Title: met16 (Probable phosphoadenosine phosphosulfate reductase), Schizosaccharomyces pombe [Q10270]

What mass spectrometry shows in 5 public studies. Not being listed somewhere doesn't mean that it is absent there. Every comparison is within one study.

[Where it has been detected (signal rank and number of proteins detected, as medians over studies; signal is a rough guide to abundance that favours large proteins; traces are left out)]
cultured cells | #590 of 1800 (4 studies, 440 to 700)

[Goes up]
phosphate starvation for 12 h vs phosphate-replete medium — culture medium of Schizosaccharomyces pombe cells grown in defined synthetic medium for 12 h — 2.9× (n=3)

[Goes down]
thiamine (5 h, slp1 repression) vs 0 h — fission yeast p41-nmt1:slp1 cells grown in EMM — 1.5× (n=4)
thiamine (6 h, slp1 repression) vs 0 h — fission yeast p41-nmt1:slp1 cells grown in EMM — 1.8× (n=4)